== XELAEV_18044802mg (Formimidoyltransferase-cyclodeaminase), Xenopus laevis ==

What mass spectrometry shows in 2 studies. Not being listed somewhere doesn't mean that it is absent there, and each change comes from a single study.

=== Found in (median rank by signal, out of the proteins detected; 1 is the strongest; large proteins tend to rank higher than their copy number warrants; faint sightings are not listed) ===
oocytes; #210 of 5100 (1 study)
D11 blastomere; #200 of 430 (1 study)

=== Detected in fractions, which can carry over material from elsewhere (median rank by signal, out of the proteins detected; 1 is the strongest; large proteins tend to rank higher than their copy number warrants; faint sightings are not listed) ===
D11 blastomere, aspirated subcellular portion; #120 of 1200 (1 study)